LOC100809872, Oleosin, Glycine max

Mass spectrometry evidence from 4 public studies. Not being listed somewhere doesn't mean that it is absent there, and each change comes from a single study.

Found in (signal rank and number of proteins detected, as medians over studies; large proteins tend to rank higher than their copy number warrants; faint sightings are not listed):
- alternative protein food — rank 120 of 4300 (1 study)
- tofu — rank 140 of 1300 (1 study)
- tempeh (microbial community with Glycine max) — rank 180 of 1100 (1 study)
- seed — rank 710 of 3500 (1 study)
- radicle — rank 1200 of 3100 (1 study)